**MG 22:4**

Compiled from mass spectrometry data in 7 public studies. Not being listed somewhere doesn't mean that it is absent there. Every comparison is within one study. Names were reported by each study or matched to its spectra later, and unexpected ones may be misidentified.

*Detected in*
liver (Mus musculus): 2 studies
skeletal muscle (Danio rerio): 1 study
MIA PaCa-2 cells (Homo sapiens): 1 study
epididymal adipose tissue (Mus musculus): 1 study
cerebral cortex (Mus musculus): 1 study
kidney (Mus musculus): 1 study
liver tumor (Mus musculus): 1 study

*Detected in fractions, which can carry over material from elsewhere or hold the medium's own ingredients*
SH-SY5Y cells, endolysosomes (Homo sapiens): 1 study